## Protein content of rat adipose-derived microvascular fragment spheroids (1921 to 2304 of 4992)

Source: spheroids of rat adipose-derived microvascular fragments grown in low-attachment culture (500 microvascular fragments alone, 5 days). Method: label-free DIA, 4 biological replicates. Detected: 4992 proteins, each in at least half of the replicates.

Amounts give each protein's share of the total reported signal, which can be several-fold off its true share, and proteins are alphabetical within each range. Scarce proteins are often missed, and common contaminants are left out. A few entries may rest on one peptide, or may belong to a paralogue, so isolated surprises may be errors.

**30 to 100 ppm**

| gene | name |
| --- | --- |
| Abcc1 | Multidrug resistance-associated protein 1 |
| Abcc5 | ATP-binding cassette sub-family C member 5 |
| Abcg3l3 | ATP-binding cassette, subfamily G (WHITE), member 3-like 3 |
| Abhd5 | 1-acylglycerol-3-phosphate O-acyltransferase ABHD5 |
| Acad9 | Complex I assembly factor ACAD9, mitochondrial |
| Acadsb | Short/branched chain specific acyl-CoA dehydrogenase, mitochondrial |
| Acox1 | Peroxisomal acyl-coenzyme A oxidase 1 |
| Acyp1 | Acylphosphatase |
| Ada | Adenosine deaminase |
| Adam17 | Disintegrin and metalloproteinase domain-containing protein 17 |
| Add1 | Alpha-adducin |
| Adsl | Adenylosuccinate lyase |
| Agfg1 | Arf-GAP domain and FG repeat-containing protein 1 |
| Agk | Acylglycerol kinase, mitochondrial |
| Agpat1 | 1-acyl-sn-glycerol-3-phosphate acyltransferase |
| Aimp2 | Aminoacyl tRNA synthase complex-interacting multifunctional protein 2 |
| Aip | AH receptor-interacting protein |
| Akt1 | RAC-alpha serine/threonine-protein kinase |
| Aldh1l2 | 10-formyltetrahydrofolate dehydrogenase |
| Alg11 | GDP-Man:Man(3)GlcNAc(2)-PP-Dol alpha-1,2-mannosyltransferase |
| Antxr1 | Anthrax toxin receptor 1 |
| Apoo | MICOS complex subunit |
| Arfip1 | Arfaptin-1 |
| Arih1 | RBR-type E3 ubiquitin transferase |
| Arl15 | ADP-ribosylation factor like GTPase 15 |
| Aspscr1 | ASPSCR1 tether for SLC2A4, UBX domain containing |
| Atad3a | ATPase family AAA domain-containing protein 3A |
| Atg4b | Cysteine protease ATG4B |
| Atl2 | Atlastin GTPase 2 |
| Atp6ap1 | V-type proton ATPase subunit S1 |
| Axl | receptor protein-tyrosine kinase |
| B4galt5 | Beta-1,4-galactosyltransferase |
| Bcl2l13 | BCL2 like 13 |
| Bpnt1 | 3'(2'),5'-bisphosphate nucleotidase 1 |
| Bpnt2 | Golgi-resident adenosine 3',5'-bisphosphate 3'-phosphatase |
| Brox | BRO1 domain-containing protein BROX |
| C1h11orf58 | Small acidic protein |
| Camk2d | Calcium/calmodulin-dependent protein kinase type II subunit delta |
| Capn1 | Calpain-1 catalytic subunit |
| Cars1 | cysteine--tRNA ligase |
| Ccdc93 | Coiled-coil domain-containing protein 93 |
| Ccs | Copper chaperone for superoxide dismutase |
| Cd14 | Monocyte differentiation antigen CD14 |
| Cd302 | CD302 antigen |
| Cd74 | H-2 class II histocompatibility antigen gamma chain |
| Celf2 | CUGBP Elav-like family member 2 |
| Cers5 | Ceramide synthase 5 |
| Chchd4 | Mitochondrial intermembrane space import and assembly protein 40 |
| Chordc1 | Cysteine and histidine-rich domain-containing protein 1 |
| Chsy3 | Hexosyltransferase |
| Cirbp | Cold-inducible RNA-binding protein |
| Clec2d11 | C-type lectin domain family 2 member D11 |
| Clic2 | Chloride intracellular channel protein 2 |
| Clip2 | CAP-Gly domain-containing linker protein 2 |
| Clmp | CXADR-like membrane protein |
| Clpx | ATP-dependent clpX-like chaperone, mitochondrial |
| Coasy | Coenzyme A synthase |
| Cog5 | Conserved oligomeric Golgi complex subunit 5 |
| Col8a1 | Collagen type VIII alpha 1 chain |
| Commd2 | COMM domain containing 2 |
| Commd4 | COMM domain containing 4 |
| Cops7a | COP9 signalosome subunit 7A |
| Cops8 | COP9 signalosome complex subunit 8 |
| Coro1c | Coronin |
| Cpt2 | Carnitine O-palmitoyltransferase 2, mitochondrial |
| Creb1 | Cyclic AMP-responsive element-binding protein 1 |
| Creld1 | Protein disulfide isomerase Creld1 |
| Crlf1 | Cytokine receptor-like factor 1 |
| Crtap | Cartilage associated protein-like 1 |
| Cstf2 | Cleavage stimulation factor, 3' pre-RNA subunit 2 |
| Ctnnb1 | Catenin beta-1 |
| Ctnnbl1 | Beta-catenin-like protein 1 |
| Ctnnd1 | Catenin delta 1 |
| Cul5 | Cullin-5 |
| Cuta | Protein CutA |
| Cygb | Cytoglobin |
| Czib | CXXC motif containing zinc binding protein |
| Dag1 | Dystroglycan 1 |
| Dcps | m7GpppX diphosphatase |
| Dctn3l1 | Dynactin 3-like 1 |
| Dcun1d1 | DCN1-like protein |
| Ddx17 | DEAD box helicase 17 |
| Ddx19b | RNA helicase |
| Dera | deoxyribose-phosphate aldolase |
| Dhrs1 | Dehydrogenase/reductase 1 |
| Dhrs11 | Dehydrogenase/reductase 11 |
| Dhrs7 | Dehydrogenase/reductase 7 |
| Dnajc13 | DnaJ heat shock protein family (Hsp40) member C13 |
| Dnajc3 | DnaJ homolog subfamily C member 3 |
| Dnajc7 | DnaJ heat shock protein family (Hsp40) member C7 |
| Dnajc8 | DnaJ homolog subfamily C member 8 |
| Dnase2 | Deoxyribonuclease-2-alpha |
| Dpy19l1 | Protein C-mannosyl-transferase DPY19L1 |
| Dpy30 | Protein dpy-30 homolog |
| Drg2 | Developmentally regulated GTP binding protein 2 |
| Ece1 | Endothelin-converting enzyme 1 |
| Echdc1 | Ethylmalonyl-CoA decarboxylase |
| Echdc2 | Enoyl CoA hydratase domain containing 2 |
| Efhd2 | EF-hand domain-containing protein D2 |
| Eif1a | Eukaryotic translation initiation factor 1A |
| Eif1ax | Eukaryotic translation initiation factor 4C |
| Eif2b1 | Translation initiation factor eIF2B subunit alpha |
| Eif2b5 | Translation initiation factor eIF2B subunit epsilon |
| Eif4g2 | Eukaryotic translation initiation factor 4, gamma 2 |
| Emc2 | ER membrane protein complex subunit 2 |
| Emd | Emerin |
| ENSRNOG00000063112 | UDP-glucose glycoprotein glucosyltransferase 2 |
| ENSRNOG00000067128 | Peptidyl-prolyl cis-trans isomerase |
| Entpd5 | Ectonucleoside triphosphate diphosphohydrolase 5 |
| Eps15l1 | Epidermal growth factor receptor pathway substrate 15-like 1 |
| Ethe1 | ETHE1, persulfide dioxygenase |
| Fahd2a | Oxaloacetate tautomerase Fahd2a, mitochondrial |
| Fam114a2 | Family with sequence similarity 114, member A2 |
| Fam120a | Family with sequence similarity 120A |
| Fam210a | Protein FAM210A |
| Fam3c | Protein FAM3C |
| Fnta | Protein farnesyltransferase/geranylgeranyltransferase type-1 subunit alpha |
| Fst | Follistatin |
| Fus | FUS RNA binding protein |
| Fxn | Frataxin, mitochondrial |
| G6pc3 | Glucose-6-phosphatase 3 |
| Galk2 | N-acetylgalactosamine kinase |
| Galnt1 | Polypeptide N-acetylgalactosaminyltransferase 1 |
| Gart | Trifunctional purine biosynthetic protein adenosine-3 |
| Gbe1 | 1,4-alpha-glucan branching enzyme |
| Gcsh | Glycine cleavage system H protein, mitochondrial |
| Gfm1 | Elongation factor G, mitochondrial |
| Gigyf2 | GRB10 interacting GYF protein 2 |
| Git1 | ARF GTPase-activating protein GIT1 |
| Glg1 | Golgi apparatus protein 1 |
| Gmppa | Mannose-1-phosphate guanylyltransferase regulatory subunit alpha |
| Gna11 | Guanine nucleotide-binding protein subunit alpha-11 |
| Gnl1 | Guanine nucleotide-binding protein-like 1 |
| Golga2 | Golgin subfamily A member 2 |
| Gopc | Golgi associated PDZ and coiled-coil motif containing |
| Gpm6a | Neuronal membrane glycoprotein M6-a |
| Gps1 | COP9 signalosome complex subunit 1 |
| Grsf1 | G-rich RNA sequence binding factor 1 |
| Gstt1 | Glutathione S-transferase theta-1 |
| Gusb | Beta-glucuronidase |
| H1-5 | Histone H1.5 |
| Hbe1l-ps1 | Globin family profile domain-containing protein |
| Hcfc1 | Host cell factor 1 |
| Hdhd2 | Haloacid dehalogenase-like hydrolase domain-containing protein 2 |
| Higd1a | HIG1 domain family member 1A, mitochondrial |
| Hmox2 | Heme oxygenase 2 |
| Hnrnpc | Heterogeneous nuclear ribonucleoprotein C |
| Hnrnpll | Heterogeneous nuclear ribonucleoprotein L-like |
| Hnrnpm | Heterogeneous nuclear ribonucleoprotein M |
| Hs1bp3 | HCLS1 binding protein 3 |
| Hspa13 | Heat shock 70 kDa protein 13 |
| Htatip2 | Protein HTATIP2 |
| Hyi | Putative hydroxypyruvate isomerase |
| Hypk | Huntingtin interacting protein K |
| Ide | Insulin-degrading enzyme |
| Ifitm2 | Interferon induced transmembrane protein 2 |
| Igtp | Interferon gamma induced GTPase |
| Il1rn | Interleukin-1 receptor antagonist protein |
| Ilf2 | Interleukin enhancer-binding factor 2 |
| Ilf3 | Interleukin enhancer-binding factor 3 |
| Inhba | Inhibin beta A chain |
| Inpp5f | Inositol polyphosphate-5-phosphatase F |
| Inppl1 | Phosphatidylinositol 3,4,5-trisphosphate 5-phosphatase 2 |
| Insrr | Insulin receptor-related protein |
| Ipo4 | Importin 4 |
| Ipo9 | Importin 9 |
| Irgm | Immunity-related GTPase family M protein |
| Itgb2 | Integrin beta |
| Jmjd7 | Jumonji domain containing 7 |
| Jpt2 | Jupiter microtubule associated homolog 2 |
| Khdrbs1 | KH domain-containing, RNA-binding, signal transduction-associated protein 1 |
| Klc1 | Kinesin light chain 1 |
| Kpna6 | Importin subunit alpha |
| Krtcap2 | Dolichyl-diphosphooligosaccharide--protein glycosyltransferase subunit KCP2 |
| Lama4 | Laminin subunit alpha 4 |
| Lbr | Delta(14)-sterol reductase LBR |
| Lgals9 | Galectin-9 |
| LOC686143 | Similar to keratinocytes proline-rich protein |
| Lpcat2 | Lysophosphatidylcholine acyltransferase 2 |
| Lrrc58 | Leucine rich repeat containing 58 |
| Lsm3 | U6 snRNA-associated Sm-like protein LSm3 |
| Luc7l2 | LUC7-like 2 pre-mRNA splicing factor |
| Lypla1 | Acyl-protein thioesterase 1 |
| Lyz1 | Lysozyme C-1 |
| Macroh2a1 | Core histone macro-H2A.1 |
| Map6 | Microtubule-associated protein 6 |
| Mapk9 | Mitogen-activated protein kinase 9 |
| Mavs | Mitochondrial antiviral-signaling protein |
| Mcm2 | DNA replication licensing factor MCM2 |
| Mfn2 | Mitofusin-2 |
| Mia2 | MIA SH3 domain ER export factor 2 |
| Mia3 | MIA SH3 domain ER export factor 3 |
| Mme | Neprilysin |
| Mob4 | MOB-like protein phocein |
| Mon2 | Protein MON2 homolog |
| Mpc1 | Mitochondrial pyruvate carrier 1 |
| Mrpl15 | 39S ribosomal protein L15, mitochondrial |
| Mrps22 | Mitochondrial ribosomal protein S22 |
| Mrps34 | Mitochondrial ribosomal protein S34 |
| Mrps36 | Mitochondrial ribosomal protein S36 |
| Mtarc2 | Mitochondrial amidoxime reducing component 2 |
| Mtdh | Protein LYRIC |
| Mthfd1 | C-1-tetrahydrofolate synthase, cytoplasmic |
| Mthfs | 5-formyltetrahydrofolate cyclo-ligase |
| Mtx1 | Metaxin 1 |
| Mvd | Diphosphomevalonate decarboxylase |
| Nab2 | Ngfi-A binding protein 2 |
| Napg | NSF attachment protein gamma |
| Ncam1 | Neural cell adhesion molecule 1 |
| Ncbp1 | Nuclear cap-binding protein subunit 1 |
| Nceh1 | Neutral cholesterol ester hydrolase 1 |
| Ndufa13 | NADH dehydrogenase [ubiquinone] 1 alpha subcomplex subunit 13 |
| Ndufa8 | NADH dehydrogenase [ubiquinone] 1 alpha subcomplex subunit 8 |
| Ndufb1 | NADH dehydrogenase [ubiquinone] 1 beta subcomplex subunit 1 |
| Nfix | Nuclear factor 1 |
| Nfu1 | NFU1 iron-sulfur cluster scaffold homolog, mitochondrial |
| Ninj1 | Ninjurin-1 |
| Nln | Neurolysin, mitochondrial |
| Nol3 | Nucleolar protein 3 |
| Nr3c1 | Glucocorticoid receptor |
| Nr4a1 | Nuclear receptor subfamily 4 group A member 1 |
| Nrdc | Nardilysin |
| Nsdhl | Sterol-4-alpha-carboxylate 3-dehydrogenase, decarboxylating |
| Nt5c2 | Cytosolic purine 5'-nucleotidase |
| Nudt16 | Nudix hydrolase 16 |
| Nudt21 | Cleavage and polyadenylation specificity factor subunit 5 |
| Nudt9 | ADP-ribose pyrophosphatase, mitochondrial |
| Ogt | UDP-N-acetylglucosamine--peptide N-acetylglucosaminyltransferase 110 kDa subunit |
| Os9 | Protein OS-9 |
| Oxsr1 | Serine/threonine-protein kinase OSR1 |
| Paip2 | Polyadenylate-binding protein-interacting protein 2 |
| Papss2 | 3'-phosphoadenosine 5'-phosphosulfate synthase 2 |
| Pbdc1 | Polysaccharide biosynthesis domain containing 1 |
| Pbxip1 | Pre-B-cell leukemia transcription factor-interacting protein 1 |
| Pccb | Propionyl-CoA carboxylase beta chain, mitochondrial |
| Pdcl3 | Phosducin-like protein 3 |
| Pde6d | Retinal rod rhodopsin-sensitive cGMP 3',5'-cyclic phosphodiesterase subunit delta |
| Pdxdc1 | Pyridoxal-dependent decarboxylase domain containing 1 |
| Pepd | Xaa-Pro dipeptidase |
| Pfn3 | Profilin-3 |
| Pgam5 | Serine/threonine-protein phosphatase PGAM5, mitochondrial |
| Pgghg | Protein-glucosylgalactosylhydroxylysine glucosidase |
| Pgp | Glycerol-3-phosphate phosphatase |
| Phf5a | PHD finger-like domain-containing protein 5A |
| Phlda1 | Pleckstrin homology-like domain family A member 1 |
| Plod3 | Multifunctional procollagen lysine hydroxylase and glycosyltransferase LH3 |
| Plscr1 | Phospholipid scramblase 1 |
| Plxnb2 | Plexin B2 |
| Pnpla2 | Patatin-like phospholipase domain-containing protein 2 |
| Pnpla7 | Patatin-like phospholipase domain-containing protein 7 |
| Pnpla8 | Calcium-independent phospholipase A2-gamma |
| Pofut2 | GDP-fucose protein O-fucosyltransferase 2 |
| Ppp1cc | Serine/threonine-protein phosphatase PP1-gamma catalytic subunit |
| Ppp6c | Serine/threonine-protein phosphatase 6 catalytic subunit |
| Prkab1 | 5'-AMP-activated protein kinase subunit beta-1 |
| Prkra | Interferon-inducible double-stranded RNA-dependent protein kinase activator A |
| Prmt5 | Protein arginine N-methyltransferase 5 |
| Pros1 | Vitamin K-dependent protein S |
| Psph | Phosphoserine phosphatase |
| Ptgfrn | Prostaglandin F2 receptor negative regulator |
| Ptpn23 | Tyrosine-protein phosphatase non-receptor type 23 |
| Ptprc | Receptor-type tyrosine-protein phosphatase C |
| Pycr2 | Pyrroline-5-carboxylate reductase 2 |
| Pygl | Glycogen phosphorylase, liver form |
| Pyroxd2 | Pyridine nucleotide-disulfide oxidoreductase domain-containing protein 2 |
| Q5U2Q3 | Ester hydrolase C11orf54 homolog |
| Qng1 | Queuosine salvage protein |
| Rabif | Guanine nucleotide exchange factor MSS4 |
| Rad23a | UV excision repair protein RAD23 |
| Ranbp3 | RAN binding protein 3 |
| Rap2c | Ras-related protein Rap-2 |
| Rbbp4 | RB binding protein 4, chromatin remodeling factor |
| Rbm14 | RNA binding motif protein 14 |
| Rbx1 | cullin-RING-type E3 NEDD8 transferase |
| Rcc1 | Regulator of chromosome condensation 1 |
| Reep6 | Receptor expression-enhancing protein 6 |
| RGD1560212 | N-terminal amino-acid N(alpha)-acetyltransferase NatA |
| RGD1563818 | Antileukoproteinase-like 3 |
| Riok3 | Serine/threonine-protein kinase RIO3 |
| Rnf13 | E3 ubiquitin-protein ligase RNF13 |
| Rock1 | Rho-associated protein kinase 1 |
| Rock2 | Rho-associated protein kinase 2 |
| Rpe | Ribulose-phosphate 3-epimerase |
| Rprd1b | Regulation of nuclear pre-mRNA domain-containing protein |
| Rps6ka3 | Ribosomal protein S6 kinase |
| RT1-DMa | RT1 class II, locus DMa |
| Rwdd1 | RWD domain-containing protein 1 |
| Sbf1 | SET binding factor 1 |
| Scyl2 | SCY1 like pseudokinase 2 |
| Sdhb | Succinate dehydrogenase [ubiquinone] iron-sulfur subunit, mitochondrial |
| Sel1l | Protein sel-1 homolog 1 |
| Selenof | Selenoprotein F |
| Selenoo | Selenoprotein O |
| Serinc1 | Serine incorporator 1 |
| Sf3a3 | Splicing factor 3a, subunit 3 |
| Sgpl1 | Sphingosine-1-phosphate lyase 1 |
| Sigmar1 | Sigma non-opioid intracellular receptor 1 |
| Slc12a4 | Solute carrier family 12 member 4 |
| Slc23a2 | Solute carrier family 23 member 2 |
| Slc25a12 | Electrogenic aspartate/glutamate antiporter SLC25A12, mitochondrial |
| Slc30a7 | Zinc transporter 7 |
| Slc33a1 | Acetyl-coenzyme A transporter 1 |
| Slc41a2 | Solute carrier family 41 member |
| Smarcc2 | SWI/SNF related, matrix associated, actin dependent regulator of chromatin, subfamily c, member 2 |
| Smpd1 | Sphingomyelin phosphodiesterase |
| Snapin | SNARE-associated protein Snapin |
| Snrpa | U1 small nuclear ribonucleoprotein A |
| Snrpepl2 | Small nuclear ribonucleoprotein E |
| Sntb1 | Syntrophin, beta 1 |
| Sntb2 | Syntrophin, beta 2 |
| Spg21 | Maspardin |
| Spryd4 | SPRY domain-containing protein 4 |
| Srm | Spermidine synthase |
| Srp14 | Signal recognition particle 14 kDa protein |
| Srp19 | Signal recognition particle 19 kDa protein |
| Srpra | SRP receptor subunit alpha |
| Srsf7 | Serine and arginine rich splicing factor 7 |
| Stat1 | Signal transducer and activator of transcription |
| Stat6 | Signal transducer and activator of transcription |
| Stau1 | Staufen double-stranded RNA binding protein 1 |
| Strn3 | Striatin-3 |
| Sumf2 | Sulfatase modifying factor 2 |
| Supt5h | Transcription elongation factor SPT5 |
| Syvn1 | Synoviolin 1 |
| Tap2 | Antigen peptide transporter 2 |
| Tax1bp3 | Tax1-binding protein 3 |
| Tbc1d9b | TBC1 domain family member 9B |
| Tbl2 | Transducin (beta)-like 2 |
| Tex11 | Protein ZIP4 homolog |
| Thbd | Thrombomodulin |
| Thtpa | Thiamine-triphosphatase |
| Tial1 | Tia1 cytotoxic granule-associated RNA binding protein-like 1 |
| Timm10 | Mitochondrial import inner membrane translocase subunit Tim10 |
| Timm44 | Mitochondrial import inner membrane translocase subunit TIM44 |
| Timm8b | Mitochondrial import inner membrane translocase subunit Tim8 B |
| Timm9 | Mitochondrial import inner membrane translocase subunit Tim9 |
| Tiprl | TIP41-like protein |
| Tkfc | Triokinase/FMN cyclase |
| Tmbim6 | Bax inhibitor 1 |
| Tmed1 | Transmembrane emp24 domain-containing protein 1 |
| Tmem11 | Transmembrane protein 11, mitochondrial |
| Tmod3 | Tropomodulin 3 |
| Tnpo2 | Transportin 2 |
| Tollip | Toll-interacting protein |
| Tomm5 | Translocase of outer mitochondrial membrane 5 |
| Top1 | DNA topoisomerase 1 |
| Trappc6b | Trafficking protein particle complex subunit 6B |
| Trmt1 | tRNA (guanine(26)-N(2))-dimethyltransferase |
| Trnt1 | tRNA nucleotidyl transferase 1 |
| Tsfm | Elongation factor Ts, mitochondrial |
| Tsg101 | Tumor susceptibility gene 101 protein |
| Tspan3 | Tetraspanin |
| Tspan9 | Tetraspanin |
| Ttgn1 | Trans-Golgi network integral membrane protein TGN38 |
| Ttll12 | Tubulin tyrosine ligase like 12 |
| U2af1 | U2 small nuclear RNA auxiliary factor 1 |
| U2af2 | Splicing factor U2AF subunit |
| Uba6 | E1 ubiquitin-activating enzyme |
| Ubap2 | Ubiquitin-associated protein 2 |
| Ubxn4 | UBX domain-containing protein 4 |
| Uchl1 | Ubiquitin carboxyl-terminal hydrolase isozyme L1 |
| Ufl1 | E3 UFM1-protein ligase 1 |
| Ugt1a7 | UDP-glucuronosyltransferase 1A7 |
| Unc45a | Protein unc-45 homolog A |
| Vac14 | Protein VAC14 homolog |
| Vamp7 | Vesicle-associated membrane protein 7 |
| Vma21 | Vacuolar ATPase assembly integral membrane protein VMA21 |
| Vmp1 | Vacuole membrane protein 1 |
| Vta1 | Vesicle trafficking 1 |
| Washc4 | WASH complex subunit 4 |
| Washc5 | WASH complex subunit 5 |
| Wdr4 | tRNA (guanine-N(7)-)-methyltransferase non-catalytic subunit WDR4 |
| Wdr44 | WD repeat-containing protein 44 |
| Wdr77 | Methylosome protein WDR77 |
| Wnk1 | Serine/threonine-protein kinase WNK1 |
| Xpo5 | Exportin 5 |
| Yap1 | Transcriptional coactivator YAP1 |
| Yes1 | Tyrosine-protein kinase Yes |
| Yif1a | Protein YIF1 |
| Yipf3 | Protein YIPF3 |
| Yipf4 | Protein YIPF4 |
| Yipf5 | Protein YIPF5 |
| Zfpl1 | Zinc finger protein-like 1 |
| Znrd2 | Zinc ribbon domain containing 2 |